## Homo sapiens CD166 antigen (ALCAM) [Q13740] (entries 1 to 277 of 1110)

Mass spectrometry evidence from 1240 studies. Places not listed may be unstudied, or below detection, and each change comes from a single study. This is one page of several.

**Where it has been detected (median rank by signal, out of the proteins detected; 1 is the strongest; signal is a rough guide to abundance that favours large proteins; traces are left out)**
* proximal tubular epithelial cells | #170 of 6400 (1 study)
* pheochromocytoma cells | #140 of 3600 (1 study)
* HK-2 cells (Homo sapiens with Severe acute respiratory syndrome coronavirus 2) | #160 of 4300 (1 study)
* osteoblasts | #230 of 7100 (1 study)
* SCaBER cells | #220 of 5400 (1 study)
* nasal epithelium ALI culture | #200 of 4300 (1 study)
* ARPE-19 cells | #250 of 6600 (2 studies, 120 to 380)
* air-liquid interface bronchial epithelial cultures (Homo sapiens with Rhinovirus C) | #140 of 1900 (1 study)
* 1321N1 cells | #360 of 11000 (1 study)
* HFFF-TERT fibroblasts (Homo sapiens with human cytomegalovirus) | #270 of 5800 (1 study)
* 3D bone model | #210 of 3300 (1 study)
* amnion | #180 of 2100 (1 study)
* SK-N-SH cells (Homo sapiens with Severe acute respiratory syndrome coronavirus 2) | #270 of 4600 (1 study)
* iPSC-derived midbrain dopaminergic neurons | #330 of 6800 (2 studies, 250 to 400)
* NCI-H660 cells | #400 of 9500 (1 study)
* H441 cells | #360 of 7600 (3 studies, 330 to 630)
* Panc 10.05 cells | #310 of 5500 (1 study)
* iPSC-derived neurons | #350 of 6900 (3 studies, 240 to 2400)
* prostate cancer organoids | #360 of 7100 (1 study)
* TT cells | #400 of 8100 (1 study)
* RC-K8 cells | #400 of 7800 (1 study)
* ABC-1 cells | #260 of 3300 (1 study)
* small airway | #240 of 2600 (1 study)
* astrocytes (Homo sapiens with Human immunodeficiency virus 1 with Severe acute respiratory syndrome coronavirus 2) | #350 of 5600 (1 study)
* SK-N-SH cells | #270 of 3300 (1 study)
* AC16 cells (Homo sapiens with Severe acute respiratory syndrome coronavirus 2) | #310 of 4400 (1 study)
* KM12L4a cells | #360 of 5600 (1 study)
* LS180 cells | #510 of 11000 (1 study)
* HLE-B3 cells | #340 of 4600 (1 study)
* EA.hy926 cells | #440 of 7900 (2 studies, 270 to 620)
* lung airway cells | #200 of 1500 (1 study)
* BJ fibroblasts | #260 of 2500 (1 study)
* urothelial tumor cells | #320 of 3700 (1 study)
* nasal epithelium ALI culture (Homo sapiens with Severe acute respiratory syndrome coronavirus 2) | #340 of 4300 (1 study)
* HFFF-TERT fibroblasts (Homo sapiens with Vaccinia virus) | #430 of 6900 (2 studies, 390 to 480)
* MRC-5 cells (Homo sapiens with Simian adenovirus Y25 with Severe acute respiratory syndrome coronavirus 2) | #400 of 5900 (1 study)
* aortic smooth muscle cells | #380 of 5300 (1 study)
* low-grade serous ovarian carcinoma cell lines | #390 of 5500 (1 study)
* fibroblasts (Homo sapiens with Murine respirovirus) | #450 of 7300 (1 study)
* NCI-H292 cells | #240 of 2000 (1 study)
* meningioma | #180 of 1100 (3 studies, 150 to 440)
* KYSE-270 cells | #510 of 8300 (1 study)
* bone marrow stromal stem cells | #340 of 3700 (1 study)
* hTERT RPE-1 cells | #480 of 7100 (3 studies, 140 to 490)
* PEO1 cells | #460 of 6300 (1 study)
* hCMEC/D3 cells | #430 of 5500 (2 studies, 400 to 460)
* astrocytes (Homo sapiens with Severe acute respiratory syndrome coronavirus 2) | #430 of 5600 (1 study)
* gingival fibroblasts (Homo sapiens with Human alphaherpesvirus 1) | #420 of 5200 (1 study)
* KM12C cells | #490 of 6800 (1 study)
* SK-N-SH cells (Homo sapiens with West Nile virus) | #340 of 3200 (1 study)
* ovarian clear cell carcinoma cells | #470 of 6100 (1 study)
* BE(2)-C cells | #450 of 5400 (2 studies, 350 to 550)
* pericytes (Homo sapiens with Severe acute respiratory syndrome coronavirus 2) | #490 of 6500 (1 study)
* SK-N-SH cells (Homo sapiens with Japanese encephalitis virus) | #360 of 3200 (1 study)
* CFPAC-1 cells | #300 of 2200 (2 studies, 260 to 330)
* HFFF-TERT fibroblasts | #530 of 6900 (2 studies, 420 to 640)
* SU.86.86 cells | #560 of 7900 (1 study)
* renal proximal tubular epithelial cells (Homo sapiens with BK polyomavirus) | #550 of 7500 (1 study)
* adipose-derived stem cells | #350 of 3100 (1 study)
* A549-hACE2 cells | #530 of 6700 (1 study)
* honeycomb cyst airway | #380 of 3500 (1 study)
* renal proximal tubular epithelial cells | #570 of 7500 (1 study)
* urothelial tumoroids | #410 of 3800 (1 study)
* 1BR3-hTERT cells | #580 of 7400 (1 study)
* glioma stem cells | #570 of 7000 (3 studies, 360 to 1500)
* NUGC-4 cells | #330 of 2300 (1 study)
* HFE145 cells | #330 of 2400 (1 study)
* midbrain organoids | #550 of 6300 (1 study)
* pericytes (Homo sapiens with Human immunodeficiency virus 1 with Severe acute respiratory syndrome coronavirus 2) | #570 of 6500 (1 study)
* BEAS-2B cells | #510 of 5100 (2 studies, 400 to 620)
* glioblastoma stem cells | #380 of 2900 (2 studies, 240 to 520)
* MRC-5 cells | #500 of 4700 (2 studies, 340 to 650)
* A-498 cells | #530 of 5300 (2 studies, 520 to 530)
* WM239A cells | #630 of 7200 (1 study)
* HSC-6 cells | #420 of 3200 (1 study)
* N/TERT-1 keratinocytes | #620 of 6900 (1 study)
* fibroblasts | #560 of 5700 (6 studies, 160 to 1400)
* cerebrospinal fluid | #210 of 750 (29 studies, middle half 170 to 260)
* IMR-90 cells | #650 of 7500 (1 study)
* A549-hACE2 cells (Homo sapiens with Severe acute respiratory syndrome coronavirus 2) | #620 of 6700 (1 study)
* SW1990 cells | #640 of 7000 (1 study)
* T24 cells | #580 of 5700 (3 studies, 530 to 1300)
* bile duct | #520 of 4600 (1 study)
* A549 cells (Homo sapiens with Simian adenovirus Y25 with Severe acute respiratory syndrome coronavirus 2) | #630 of 6400 (1 study)
* HMC3 cells | #710 of 8100 (2 studies, 250 to 1200)
* iPSC-derived astrocytes (Homo sapiens with JC polyomavirus) | #710 of 7600 (1 study)
* THP-1 macrophages (Homo sapiens with Vaccinia virus) | #690 of 7200 (1 study)
* THP-1 cells (Homo sapiens with Mycobacterium marinum) | #450 of 3100 (1 study)
* HCCLM3 cells | #630 of 5800 (1 study)
* Hs 578T cells | #620 of 5600 (2 studies, 230 to 1000)
* U251 cells | #610 of 5400 (3 studies, 300 to 2500)
* NLF cells | #500 of 3600 (1 study)
* Huh-7 Lunet cells | #440 of 2700 (1 study)
* prostate cancer cells | #570 of 4500 (4 studies, 200 to 610)
* hTERT-BJ-5ta fibroblasts | #410 of 2300 (1 study)
* RPE1 cells | #470 of 3000 (5 studies, 400 to 640)
* LX-2 cells | #730 of 7300 (2 studies, 460 to 1000)
* HPAC cells | #420 of 2400 (3 studies, 330 to 450)
* KM12SM cells | #700 of 6700 (1 study)
* SCC-25 cells | #490 of 3300 (1 study)
* SK-N-BE(2) cells | #700 of 6600 (2 studies, 500 to 890)
* BT-549 cells | #670 of 5900 (4 studies, 240 to 1100)
* mesangial cells | #730 of 6800 (1 study)
* endometrial organoids | #290 of 1100 (1 study)
* prostate tumor orthograft (Homo sapiens with Mus musculus) | #480 of 3000 (1 study)
* LM2 cells | #760 of 7400 (1 study)
* astrocytes | #560 of 4000 (3 studies, 450 to 1500)
* HFFF2 cells | #730 of 6700 (1 study)
* NBL-S cells | #560 of 3900 (1 study)
* A549 cells (Homo sapiens with Human adenovirus C serotype 5) | #670 of 5600 (1 study)
* LNCaP AI cells | #730 of 6700 (1 study)
* SK-OV-3 cells | #560 of 3900 (5 studies, 150 to 1100)
* Huh7 cells (Homo sapiens with Severe acute respiratory syndrome coronavirus 2) | #780 of 7600 (1 study)
* granulosa cells | #570 of 4000 (4 studies, 470 to 780)
* cardiac fibroblasts | #510 of 3200 (2 studies, 420 to 600)
* stem cell-derived islets | #620 of 4700 (1 study)
* H1975 cells | #500 of 3000 (1 study)
* brainstem | #580 of 4000 (1 study)
* pancreatic stellate cells | #600 of 4200 (1 study)
* differentiated SH-SY5Y cells | #340 of 1300 (1 study)
* NUGC cells | #440 of 2200 (1 study)
* bronchoalveolar lavage fluid | #400 of 1800 (5 studies, 180 to 1700)
* ERα-CALUX cells | #640 of 4700 (1 study)
* cancer-associated fibroblasts | #770 of 6700 (2 studies, 420 to 1100)
* PC-3 cells | #720 of 5800 (10 studies, middle half 520 to 1300)
* HaCaT cells (Homo sapiens with Human alphaherpesvirus 1) | #720 of 5800 (1 study)
* pericytes | #780 of 6500 (1 study)
* cholangiocytes | #840 of 7500 (1 study)
* bronchial epithelial cells (Homo sapiens with Severe acute respiratory syndrome-related coronavirus) | #710 of 5400 (1 study)
* iPSC-derived neural cells | #880 of 8300 (1 study)
* valve interstitial cells | #850 of 7600 (1 study)
* bronchial epithelial cells (Homo sapiens with Severe acute respiratory syndrome coronavirus 2) | #720 of 5400 (1 study)
* iPSC-derived astrocytes | #820 of 6900 (3 studies, 210 to 1000)
* Hep3B2.1-7 cells | #800 of 6600 (1 study)
* OV231 cells | #840 of 7200 (1 study)
* paraganglioma | #590 of 3500 (1 study)
* stem cell-derived cerebral organoids | #750 of 5600 (1 study)
* SH-SY5Y cells | #850 of 7100 (15 studies, middle half 630 to 1200)
* WI-38 cells | #510 of 2500 (1 study)
* motor cortex | #560 of 3000 (1 study)
* Ishikawa cells | #740 of 5400 (2 studies, 690 to 790)
* carotid artery | #470 of 2200 (1 study)
* infrarenal aorta | #490 of 2300 (1 study)
* bladder cancer cell lines | #710 of 4900 (1 study)
* synovial fibroblasts | #650 of 4100 (2 studies, 190 to 1100)
* bone marrow mesenchymal stromal cells | #710 of 4800 (2 studies, 500 to 920)
* kidney tubular epithelial cells | #980 of 9200 (1 study)
* neuroblastoma cells | #490 of 2300 (2 studies, 350 to 640)
* A549 cells | #810 of 6200 (31 studies, middle half 600 to 1200)
* monocyte-derived mature dendritic cells (Homo sapiens with Human alphaherpesvirus 2) | #640 of 3900 (1 study)
* Huh7 cells (Homo sapiens with SARS coronavirus) | #830 of 6500 (1 study)
* bronchial epithelial cells | #700 of 4600 (2 studies, 500 to 900)
* cortical organoids | #730 of 4900 (3 studies, 470 to 1700)
* LPS141 cells | #850 of 6600 (1 study)
* BT40 cells | #720 of 4600 (1 study)
* U2OS cells | #730 of 4800 (20 studies, middle half 430 to 940)
* HGEK-16 gingival keratinocytes (Homo sapiens with Aggregatibacter aphrophilus with Aggregatibacter actinomycetemcomitans) | #620 of 3300 (1 study)
* pancreatic β-like cell spheroids | #520 of 2400 (1 study)
* bone marrow stromal cells | #570 of 2800 (2 studies, 330 to 800)
* Calu-3 cells | #930 of 7400 (2 studies, 790 to 1100)
* LS174T cells | #740 of 4700 (2 studies, 600 to 880)
* HGEK-16 gingival keratinocytes (Homo sapiens with Aggregatibacter actinomycetemcomitans) | #620 of 3300 (1 study)
* HGEK-16 gingival keratinocytes | #600 of 3100 (1 study)
* MFM223 and MDA-MB-231 cells | #910 of 6900 (1 study)
* olfactory neuroepithelial cells | #590 of 2900 (1 study)
* HGEK-16 gingival keratinocytes (Homo sapiens with Aggregatibacter aphrophilus) | #630 of 3300 (1 study)
* HPNE cells | #770 of 4900 (1 study)
* KM12 cells | #820 of 5500 (2 studies, 410 to 1200)
* myospheres | #550 of 2500 (1 study)
* SK-N-BE(2)-C cells | #760 of 4700 (1 study)
* A549-ACE2 cells (Homo sapiens with Severe acute respiratory syndrome coronavirus 2) | #840 of 5700 (3 studies, 770 to 1700)
* iPSC-derived macrophages | #810 of 5300 (3 studies, 380 to 1200)
* BJ-5ta cells | #890 of 6400 (1 study)
* RCC4 cells | #890 of 6300 (1 study)
* differentiated neural progenitor cells | #860 of 5900 (1 study)
* skin fibroblasts | #690 of 3800 (9 studies, middle half 510 to 1200)
* bone marrow mesenchymal stem cells | #840 of 5500 (2 studies, 600 to 1100)
* premotor cortex | #690 of 3700 (1 study)
* A549-ACE2 cells (Homo sapiens with Severe acute respiratory syndrome-related coronavirus) | #860 of 5700 (1 study)
* SNU-423 cells | #940 of 6600 (1 study)
* MEL202 R625G-DEG cells | #1000 of 7900 (1 study)
* H460 cells | #640 of 3000 (1 study)
* A549 cells (Homo sapiens with Influenza A virus) | #990 of 7100 (4 studies, 700 to 1400)
* monocyte-derived mature dendritic cells (Homo sapiens with Human alphaherpesvirus 1) | #740 of 3900 (1 study)
* coronary artery smooth muscle cells | #710 of 3600 (2 studies, 690 to 730)
* bone marrow mesenchymal progenitor cells | #700 of 3500 (1 study)
* SK-MEL-2 cells | #960 of 6600 (1 study)
* myoblasts (Homo sapiens with Zika virus) | #690 of 3300 (1 study)
* HFF-1 cells (Homo sapiens with Monkeypox virus) | #660 of 3000 (1 study)
* SNU-C5 cells (Homo sapiens with Escherichia coli) | #1200 of 9100 (1 study)
* induced neurons | #940 of 5900 (5 studies, 330 to 2300)
* KGN cells | #780 of 4100 (3 studies, 630 to 1300)
* gastric cancer cell lines | #1100 of 7500 (1 study)
* lymph node perfusate | #480 of 1500 (1 study)
* VM-Cub-1 cells | #610 of 2400 (1 study)
* carotid atherosclerotic plaque | #680 of 3000 (2 studies, 520 to 840)
* 1411H cells | #570 of 2100 (1 study)
* substantia nigra | #710 of 3200 (4 studies, 460 to 890)
* thoracic aorta | #1000 of 6800 (1 study)
* dermal lymphatic endothelial cells | #850 of 4600 (1 study)
* WPMY-1 cells | #690 of 3100 (1 study)
* H4 cells | #900 of 5100 (1 study)
* Huh7 cells | #1000 of 6900 (13 studies, middle half 780 to 1800)
* BLM cells | #1100 of 7700 (1 study)
* IGROV1 cells | #910 of 5200 (1 study)
* skeletal muscle myotubes | #740 of 3400 (2 studies, 430 to 1000)
* cerebral cortex | #940 of 5500 (5 studies, 550 to 1300)
* A549-ACE2 cells | #960 of 5700 (3 studies, 590 to 1700)
* frontal cortex | #770 of 3700 (5 studies, 510 to 1800)
* SNU-C5 cells | #1100 of 8000 (1 study)
* OE19 cells | #730 of 3200 (1 study)
* craniopharyngioma | #770 of 3600 (1 study)
* internal thoracic artery endothelial cells | #700 of 3000 (1 study)
* parietal cortex | #780 of 3700 (1 study)
* foreskin fibroblasts | #700 of 3000 (3 studies, 680 to 1200)
* iPSC-derived myoblasts | #970 of 5700 (1 study)
* UM-UC-3 cells | #830 of 4100 (2 studies, 700 to 960)
* 22Rv1 cells | #920 of 5100 (8 studies, middle half 870 to 1100)
* pancreatic cancer cell lines | #770 of 3500 (1 study)
* A549 cells (Homo sapiens with Severe acute respiratory syndrome coronavirus 2) | #830 of 4100 (4 studies, 630 to 1100)
* THP-1 macrophages | #820 of 4000 (10 studies, middle half 630 to 960)
* microglia | #1100 of 7200 (1 study)
* Tig120 fibroblasts | #770 of 3500 (1 study)
* patient-derived tumoroids | #1100 of 6600 (1 study)
* HFF-1 cells | #900 of 4700 (4 studies, 700 to 1200)
* mature monocyte-derived dendritic cells (Homo sapiens with human herpesvirus 1) | #810 of 3800 (1 study)
* medulla oblongata | #710 of 2900 (1 study)
* SaOS-2 cells | #970 of 5400 (2 studies, 610 to 1300)
* SK-HEP-1 cells | #800 of 3600 (1 study)
* glioblastoma cells | #950 of 5000 (6 studies, 540 to 2900)
* intrahepatic cholangiocarcinoma cell lines | #690 of 2700 (1 study)
* blood plasma | #390 of 840 (7 studies, 71 to 810)
* Caki-1 cells | #780 of 3400 (1 study)
* SK-N-BE(2) cells (Homo sapiens with Human alphaherpesvirus 3) | #1000 of 5600 (1 study)
* nasal mucosa | #850 of 4000 (1 study)
* DKFZ-BT40 cells | #1000 of 5600 (1 study)
* KCNR cells | #1300 of 8700 (1 study)
* Huh7 cells (Homo sapiens with Dengue virus) | #580 of 1800 (1 study)
* hippocampal graft (Homo sapiens with Mus musculus) | #1200 of 7600 (1 study)
* 786-O cells | #590 of 1900 (2 studies, 400 to 780)
* olfactory mucosa | #790 of 3300 (1 study)
* prostate tumor xenograft | #530 of 1500 (1 study)
* CuFi-5 cells | #830 of 3700 (1 study)
* iPSC-derived endothelial cells | #1100 of 6700 (1 study)
* entorhinal cortex | #950 of 4800 (1 study)
* hippocampus | #890 of 4100 (4 studies, 700 to 1100)
* Calu-3 cells (Homo sapiens with Severe acute respiratory syndrome coronavirus 2) | #1200 of 7400 (4 studies, 1100 to 1400)
* meibomian gland carcinoma cells | #850 of 3800 (1 study)
* amniotic fluid cells | #590 of 1800 (3 studies, 480 to 700)
* HUVEC | #1100 of 6300 (6 studies, 750 to 3200)
* dental pulp stem cells | #940 of 4400 (1 study)
* MDA-MB-468 cells | #1100 of 6200 (4 studies, 710 to 1500)
* BxPC-3 cells | #830 of 3300 (3 studies, 610 to 840)
* SKOV3-IP1 cells | #1100 of 6300 (1 study)
* iPSC-derived cardiomyocytes | #1100 of 6000 (7 studies, 250 to 1900)
* GAMG cells | #1200 of 7000 (2 studies, 770 to 1600)
* epithelial cells | #770 of 2900 (1 study)
* temporal artery | #940 of 4200 (1 study)
* tumor-associated macrophages | #990 of 4700 (2 studies, 600 to 1400)
* H226 cells | #820 of 3100 (1 study)
* aqueous humor | #540 of 1400 (2 studies, 510 to 570)
* JHOC-5 cells | #1200 of 6900 (2 studies, 850 to 1600)
* Mast97 cells | #1400 of 8700 (1 study)
* MCF7 and T47D cells | #1300 of 7400 (1 study)
* temporal cortex | #1000 of 4800 (2 studies, 850 to 1200)
* dermal fibroblasts | #1100 of 5300 (10 studies, middle half 880 to 1400)
* upper respiratory tract swabs (Homo sapiens with Severe acute respiratory syndrome coronavirus 2) | #520 of 1200 (1 study)
* DKFZ-BT66 cells | #1100 of 5700 (1 study)
* brain | #1000 of 4500 (4 studies, 710 to 1800)
* neuroepithelial stem cells | #860 of 3200 (1 study)
* HMEC-1 cells | #870 of 3300 (1 study)
* MDA-MB-231 cells | #1000 of 4500 (37 studies, middle half 680 to 1200)
* olfactory bulb | #850 of 3000 (2 studies, 750 to 940)
* HFF-1 cells (Homo sapiens with Human betaherpesvirus 5) | #1100 of 5100 (1 study)
* LM3 cells | #1100 of 5300 (1 study)
* adrenal medulla | #770 of 2400 (1 study)
* breast | #1200 of 5900 (3 studies, 530 to 1500)